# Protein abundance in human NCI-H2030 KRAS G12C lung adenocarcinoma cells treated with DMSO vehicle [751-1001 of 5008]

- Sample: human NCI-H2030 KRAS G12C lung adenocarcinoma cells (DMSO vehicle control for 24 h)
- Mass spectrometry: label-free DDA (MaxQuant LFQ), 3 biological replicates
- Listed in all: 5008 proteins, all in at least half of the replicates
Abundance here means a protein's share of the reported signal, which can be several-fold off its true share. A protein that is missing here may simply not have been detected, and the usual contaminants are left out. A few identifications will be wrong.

gene,protein_name,share (%),seen_in
RAP1B/RAP1BL,Ras-related protein Rap-1b,0.027,3/3
DCBLD1,"Discoidin, CUB and LCCL domain-containing protein 1",0.026,2/3
YARS1,"Tyrosine--tRNA ligase, cytoplasmic",0.026,3/3
PFDN5,Prefoldin subunit 5,0.026,3/3
NUDT5,ADP-sugar pyrophosphatase,0.026,3/3
EIF3K,Eukaryotic translation initiation factor 3 subunit K,0.026,3/3
PSMD11,26S proteasome non-ATPase regulatory subunit 11,0.026,3/3
FKBP2,Peptidyl-prolyl cis-trans isomerase FKBP2,0.026,3/3
ACO2,"Aconitate hydratase, mitochondrial",0.026,3/3
TPM1,Tropomyosin alpha-1 chain,0.026,3/3
RAE1,mRNA export factor RAE1,0.026,3/3
HSD17B4,Peroxisomal multifunctional enzyme type 2,0.026,3/3
GMPS,GMP synthase [glutamine-hydrolyzing],0.026,3/3
GBE1,"1,4-alpha-glucan-branching enzyme",0.026,3/3
PRDX4,Peroxiredoxin-4,0.026,3/3
EFTUD2,116 kDa U5 small nuclear ribonucleoprotein component,0.026,3/3
CDC5L,Cell division cycle 5-like protein,0.026,3/3
SPR,Sepiapterin reductase,0.026,3/3
PRMT1,Protein arginine N-methyltransferase 1,0.026,3/3
RRM2,Ribonucleoside-diphosphate reductase subunit M2,0.026,3/3
PSMD7,26S proteasome non-ATPase regulatory subunit 7,0.026,3/3
GNAI2,Guanine nucleotide-binding protein G(i) subunit alpha-2,0.026,3/3
SPINT2,Kunitz-type protease inhibitor 2,0.026,2/3
HDLBP,Vigilin,0.026,3/3
WDR77,Methylosome protein WDR77,0.026,3/3
RECQL,ATP-dependent DNA helicase Q1,0.026,3/3
SNRPC,U1 small nuclear ribonucleoprotein C,0.026,3/3
UQCRC1,"Cytochrome b-c1 complex subunit 1, mitochondrial",0.026,3/3
ATP2A2,Sarcoplasmic/endoplasmic reticulum calcium ATPase 2,0.026,3/3
SORD,Sorbitol dehydrogenase,0.026,3/3
ACADVL,"Very long-chain specific acyl-CoA dehydrogenase, mitochondrial",0.025,3/3
HM13,Signal peptide peptidase,0.025,3/3
DPP3,Dipeptidyl peptidase 3,0.025,3/3
STMN1,Stathmin,0.025,3/3
PYGL,"Glycogen phosphorylase, liver form",0.025,3/3
EIF3L,Eukaryotic translation initiation factor 3 subunit L,0.025,3/3
PRPS1,Ribose-phosphate pyrophosphokinase 1,0.025,3/3
PLEC,Plectin,0.025,3/3
ABCF1,ATP-binding cassette sub-family F member 1,0.025,3/3
NPLOC4,Nuclear protein localization protein 4 homolog,0.025,3/3
APEH,Acylamino-acid-releasing enzyme,0.025,3/3
DNAJA1,DnaJ homolog subfamily A member 1,0.025,3/3
CCAR2,Cell cycle and apoptosis regulator protein 2,0.025,3/3
ESYT1,Extended synaptotagmin-1,0.025,3/3
GNB2,Guanine nucleotide-binding protein G(I)/G(S)/G(T) subunit beta-2,0.025,3/3
PPP1CB,Serine/threonine-protein phosphatase PP1-beta catalytic subunit,0.025,3/3
GAR1,H/ACA ribonucleoprotein complex subunit 1,0.025,3/3
UFD1,Ubiquitin recognition factor in ER-associated degradation protein 1,0.025,3/3
PSMB2,Proteasome subunit beta type-2,0.025,3/3
MCM3,DNA replication licensing factor MCM3,0.025,3/3
MCM6,DNA replication licensing factor MCM6,0.025,3/3
ETF1,Eukaryotic peptide chain release factor subunit 1,0.025,3/3
PSMD8,26S proteasome non-ATPase regulatory subunit 8,0.025,3/3
GTPBP4,GTP-binding protein 4,0.025,3/3
NEDD8,Ubiquitin-like protein NEDD8,0.025,3/3
EIF3G,Eukaryotic translation initiation factor 3 subunit G,0.025,3/3
ERH,Enhancer of rudimentary homolog,0.025,3/3
PSMB3,Proteasome subunit beta type-3,0.024,3/3
SAE1,SUMO-activating enzyme subunit 1,0.024,3/3
SLC25A1,"Tricarboxylate transport protein, mitochondrial",0.024,3/3
AP1G1,AP-1 complex subunit gamma-1,0.024,3/3
RAI14,Ankycorbin,0.024,3/3
HNRNPUL2,Heterogeneous nuclear ribonucleoprotein U-like protein 2,0.024,3/3
MTDH,Protein LYRIC,0.024,3/3
HMMR,Hyaluronan mediated motility receptor,0.024,3/3
TMED9,Transmembrane emp24 domain-containing protein 9,0.024,3/3
EIF4A2,Eukaryotic initiation factor 4A-II,0.024,3/3
NPEPPS,Puromycin-sensitive aminopeptidase,0.024,3/3
CALD1,Caldesmon,0.024,3/3
MT-ATP6,ATP synthase F(0) complex subunit a,0.024,3/3
PGM2,Phosphopentomutase,0.024,3/3
TMED2,Transmembrane emp24 domain-containing protein 2,0.024,3/3
CYC1,"Cytochrome c1, heme protein, mitochondrial",0.024,3/3
TXN,Thioredoxin,0.024,3/3
MGST1,Microsomal glutathione S-transferase 1,0.024,3/3
SNRPG/SNRPGP15,Small nuclear ribonucleoprotein G,0.024,3/3
SRI,Sorcin,0.024,3/3
CFL2,Cofilin-2,0.024,3/3
PON2,Serum paraoxonase/arylesterase 2,0.024,3/3
ARL6IP1,ADP-ribosylation factor-like protein 6-interacting protein 1,0.024,3/3
NOLC1,Nucleolar and coiled-body phosphoprotein 1,0.024,3/3
MEAK7,MTOR-associated protein MEAK7,0.024,3/3
CDV3,Protein CDV3 homolog,0.024,3/3
NLN,"Neurolysin, mitochondrial",0.024,3/3
PSMB6,Proteasome subunit beta type-6,0.023,3/3
MAGOHB,Protein mago nashi homolog 2,0.023,3/3
AIFM1,"Apoptosis-inducing factor 1, mitochondrial",0.023,3/3
VPS29,Vacuolar protein sorting-associated protein 29,0.023,3/3
SARS1,"Serine--tRNA ligase, cytoplasmic",0.023,3/3
SMC4,Structural maintenance of chromosomes protein 4,0.023,3/3
RANBP2,E3 SUMO-protein ligase RanBP2,0.023,3/3
MTCH2,Mitochondrial carrier homolog 2,0.023,3/3
GSPT2,Eukaryotic peptide chain release factor GTP-binding subunit ERF3B,0.023,3/3
PLP2,Proteolipid protein 2,0.023,3/3
PFAS,Phosphoribosylformylglycinamidine synthase,0.023,3/3
SNX3,Sorting nexin-3,0.023,3/3
SRSF1,Serine/arginine-rich splicing factor 1,0.023,3/3
TSN,Translin,0.023,3/3
GDI1,Rab GDP dissociation inhibitor alpha,0.023,3/3
SNRNP200,U5 small nuclear ribonucleoprotein 200 kDa helicase,0.023,3/3
BZW1,eIF5-mimic protein 2,0.023,3/3
TMEM214,Transmembrane protein 214,0.023,3/3
TOP1,DNA topoisomerase 1,0.023,3/3
UBE2I,SUMO-conjugating enzyme UBC9,0.023,3/3
VBP1,Prefoldin subunit 3,0.023,3/3
NDUFS2,"NADH dehydrogenase [ubiquinone] iron-sulfur protein 2, mitochondrial",0.023,3/3
IDH3A,"Isocitrate dehydrogenase [NAD] subunit alpha, mitochondrial",0.023,3/3
NT5E,5'-nucleotidase,0.023,3/3
RPA1,Replication protein A 70 kDa DNA-binding subunit,0.023,3/3
CNN3,Calponin-3,0.023,3/3
UROD,Uroporphyrinogen decarboxylase,0.023,3/3
FEN1,Flap endonuclease 1,0.023,3/3
PRPF8,Pre-mRNA-processing-splicing factor 8,0.023,3/3
VASP,Vasodilator-stimulated phosphoprotein,0.023,3/3
UQCRFS1/UQCRFS1P1,"Cytochrome b-c1 complex subunit Rieske, mitochondrial",0.023,3/3
RTRAF,"RNA transcription, translation and transport factor protein",0.023,3/3
NMT1,Glycylpeptide N-tetradecanoyltransferase 1,0.022,3/3
EHD4,EH domain-containing protein 4,0.022,3/3
TOMM22,Mitochondrial import receptor subunit TOM22 homolog,0.022,3/3
PYCR1,"Pyrroline-5-carboxylate reductase 1, mitochondrial",0.022,3/3
MGST3,"Glutathione S-transferase 3, mitochondrial",0.022,3/3
ATP6V1A,V-type proton ATPase catalytic subunit A,0.022,3/3
BSG,Basigin,0.022,3/3
ANP32E,Acidic leucine-rich nuclear phosphoprotein 32 family member E,0.022,3/3
RPA3,Replication protein A 14 kDa subunit,0.022,3/3
DNPH1,5-hydroxymethyl-dUMP N-hydrolase,0.022,3/3
RBM25,RNA-binding protein 25,0.022,3/3
DDX18,ATP-dependent RNA helicase DDX18,0.022,3/3
DDX24,ATP-dependent RNA helicase DDX24,0.022,3/3
TCERG1,Transcription elongation regulator 1,0.022,3/3
NOP56,Nucleolar protein 56,0.022,3/3
STAT1,Signal transducer and activator of transcription 1-alpha/beta,0.022,3/3
STMN2,Stathmin-2,0.022,3/3
CPT1A,"Carnitine O-palmitoyltransferase 1, liver isoform",0.022,3/3
AP2A1,AP-2 complex subunit alpha-1,0.022,3/3
HARS1,"Histidine--tRNA ligase, cytoplasmic",0.022,3/3
AP2M1,AP-2 complex subunit mu,0.022,3/3
SEC31A,Protein transport protein Sec31A,0.022,3/3
DHRS7,Dehydrogenase/reductase SDR family member 7,0.022,3/3
TRAP1,"Heat shock protein 75 kDa, mitochondrial",0.022,3/3
SEC62,Translocation protein SEC62,0.022,3/3
UGGT1,UDP-glucose:glycoprotein glucosyltransferase 1,0.022,3/3
SBDS,Ribosome maturation protein SBDS,0.022,3/3
TMX4,Thioredoxin-related transmembrane protein 4,0.022,2/3
PSMD6,26S proteasome non-ATPase regulatory subunit 6,0.022,3/3
VPS4A,Vacuolar protein sorting-associated protein 4A,0.022,3/3
PPIL1,Peptidyl-prolyl cis-trans isomerase-like 1,0.022,3/3
STOML2,"Stomatin-like protein 2, mitochondrial",0.022,3/3
ATP5F1D,"ATP synthase F(1) complex subunit delta, mitochondrial",0.022,3/3
HP1BP3,Heterochromatin protein 1-binding protein 3,0.022,3/3
PAIP1,Polyadenylate-binding protein-interacting protein 1,0.022,3/3
ADSL,Adenylosuccinate lyase,0.021,3/3
TRIM25,E3 ubiquitin/ISG15 ligase TRIM25,0.021,3/3
PSME3,Proteasome activator complex subunit 3,0.021,3/3
TTLL12,Tubulin--tyrosine ligase-like protein 12,0.021,3/3
ALDH3A2,Aldehyde dehydrogenase family 3 member A2,0.021,3/3
DBN1,Drebrin,0.021,3/3
PABPC4,Polyadenylate-binding protein 4,0.021,3/3
UBXN1,UBX domain-containing protein 1,0.021,3/3
TIA1,Cytotoxic granule associated RNA binding protein TIA1,0.021,3/3
NUP153,Nuclear pore complex protein Nup153,0.021,3/3
MCTS1,Malignant T-cell-amplified sequence 1,0.021,3/3
SLC29A1,Equilibrative nucleoside transporter 1,0.021,3/3
ITGB5,Integrin beta-5,0.021,3/3
SDHA,"Succinate dehydrogenase [ubiquinone] flavoprotein subunit, mitochondrial",0.021,3/3
PSMD13,26S proteasome non-ATPase regulatory subunit 13,0.021,3/3
VPS26A,Vacuolar protein sorting-associated protein 26A,0.021,3/3
FBXO2,F-box only protein 2,0.021,3/3
TMCO1,Calcium load-activated calcium channel,0.021,3/3
COMT,Catechol O-methyltransferase,0.021,3/3
G3BP2,Ras GTPase-activating protein-binding protein 2,0.021,3/3
AKR7A2,Aflatoxin B1 aldehyde reductase member 2,0.021,3/3
MTAP,S-methyl-5'-thioadenosine phosphorylase,0.021,3/3
PSMD14,26S proteasome non-ATPase regulatory subunit 14,0.021,3/3
ZYX,Zyxin,0.021,3/3
MTREX,Exosome RNA helicase MTR4,0.021,3/3
SRP68,Signal recognition particle subunit SRP68,0.021,3/3
BCLAF1,Bcl-2-associated transcription factor 1,0.021,3/3
VDAC3,Non-selective voltage-gated ion channel VDAC3,0.021,3/3
NIT2,Omega-amidase NIT2,0.021,3/3
ZC3H15,Zinc finger CCCH domain-containing protein 15,0.021,3/3
ACSL3,Fatty acid CoA ligase Acsl3,0.021,3/3
COX20,"Cytochrome c oxidase assembly protein COX20, mitochondrial",0.021,3/3
CTNND1,Catenin delta-1,0.021,3/3
CAPN1,Calpain-1 catalytic subunit,0.021,3/3
PDXK,Pyridoxal kinase,0.021,3/3
RPL35A,Large ribosomal subunit protein eL33,0.021,3/3
CHMP1B,Charged multivesicular body protein 1b,0.021,3/3
NOMO1,BOS complex subunit NOMO1,0.021,3/3
PLD3,5'-3' exonuclease PLD3,0.021,3/3
GCN1,Stalled ribosome sensor GCN1,0.021,3/3
RBM8A,RNA-binding protein 8A,0.021,3/3
NSUN2,RNA cytosine C(5)-methyltransferase NSUN2,0.02,3/3
DDX19A,ATP-dependent RNA helicase DDX19A,0.02,3/3
HDAC2,Histone deacetylase 2,0.02,3/3
VAPA,Vesicle-associated membrane protein-associated protein A,0.02,3/3
SRPRB,Signal recognition particle receptor subunit beta,0.02,3/3
CTSB,Cathepsin B,0.02,3/3
COPB2,Coatomer subunit beta',0.02,3/3
ANXA11,Annexin A11,0.02,3/3
TRIR,Telomerase RNA component interacting RNase,0.02,3/3
SUMO2/SUMO4,Small ubiquitin-related modifier 2,0.02,3/3
HECTD1,E3 ubiquitin-protein ligase HECTD1,0.02,3/3
ARPC1A,Actin-related protein 2/3 complex subunit 1A,0.02,3/3
HMGN1,Non-histone chromosomal protein HMG-14,0.02,3/3
M6PR,Cation-dependent mannose-6-phosphate receptor,0.02,3/3
PAK2,Serine/threonine-protein kinase PAK 2,0.02,3/3
ACAA2,"3-ketoacyl-CoA thiolase, mitochondrial",0.02,3/3
CROCC,Rootletin,0.02,2/3
ETHE1,"Persulfide dioxygenase ETHE1, mitochondrial",0.02,3/3
PPL,Periplakin,0.02,3/3
COX6A1,"Cytochrome c oxidase subunit 6A1, mitochondrial",0.02,3/3
EIF3J,Eukaryotic translation initiation factor 3 subunit J,0.02,3/3
SOD2,"Superoxide dismutase [Mn], mitochondrial",0.02,3/3
CSNK2B,Casein kinase II subunit beta,0.02,3/3
MTPN,Myotrophin,0.02,3/3
CAPRIN1,Caprin-1,0.02,3/3
UNC45A,Protein unc-45 homolog A,0.02,3/3
SAFB2,Scaffold attachment factor B2,0.02,3/3
BOLA2,BolA-like protein 2,0.02,3/3
GSN,Gelsolin,0.02,3/3
TSTD1,Thiosulfate:glutathione sulfurtransferase,0.02,3/3
AHCTF1,Protein ELYS,0.02,3/3
DNM1L,Dynamin-1-like protein,0.02,3/3
NDUFS1,"NADH-ubiquinone oxidoreductase 75 kDa subunit, mitochondrial",0.02,3/3
RCC2,Protein RCC2,0.02,3/3
RPE,Ribulose-phosphate 3-epimerase,0.019,3/3
CRYZ,Quinone oxidoreductase,0.019,3/3
FADS2,Acyl-CoA 6-desaturase,0.019,3/3
METAP1,Methionine aminopeptidase 1,0.019,3/3
FXR1,RNA-binding protein FXR1,0.019,3/3
CDK1,Cyclin-dependent kinase 1,0.019,3/3
PFKL,"ATP-dependent 6-phosphofructokinase, liver type",0.019,3/3
TECR,Very-long-chain enoyl-CoA reductase,0.019,3/3
CLTB,Clathrin light chain B,0.019,3/3
MRPL12,Large ribosomal subunit protein bL12m,0.019,3/3
NAPRT,Nicotinate phosphoribosyltransferase,0.019,3/3
GGH,Gamma-glutamyl hydrolase,0.019,3/3
SNX1,Sorting nexin-1,0.019,3/3
LPCAT1,Lysophosphatidylcholine acyltransferase 1,0.019,3/3
CYFIP1,Cytoplasmic FMR1-interacting protein 1,0.019,3/3
TAP2,Antigen peptide transporter 2,0.019,3/3
HSD17B11,Estradiol 17-beta-dehydrogenase 11,0.019,3/3
NIPSNAP1,Protein NipSnap homolog 1,0.019,3/3
HNRNPDL,Heterogeneous nuclear ribonucleoprotein D-like,0.019,3/3
AIMP2,Aminoacyl tRNA synthase complex-interacting multifunctional protein 2,0.019,3/3
LARS1,"Leucine--tRNA ligase, cytoplasmic",0.019,3/3
ATP1B3,Sodium/potassium-transporting ATPase subunit beta-3,0.019,3/3
LMNB2,Lamin-B2,0.019,3/3
SCAMP3,Secretory carrier-associated membrane protein 3,0.019,3/3
NSF,Vesicle-fusing ATPase,0.019,3/3